# CYBRD1 Plasma membrane ascorbate-dependent reductase CYBRD1, Equus caballus

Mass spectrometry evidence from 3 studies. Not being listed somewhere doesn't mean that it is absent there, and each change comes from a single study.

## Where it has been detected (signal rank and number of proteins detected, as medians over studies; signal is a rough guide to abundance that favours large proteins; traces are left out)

deep digital flexor tendon [#1400 of 3900 (1 study)]
left atrium [#1200 of 2500 (1 study)]
superficial digital flexor tendon [#1900 of 4600 (1 study)]
common digital extensor tendon [#1900 of 3800 (1 study)]
right atrium [#2500 of 4800 (1 study)]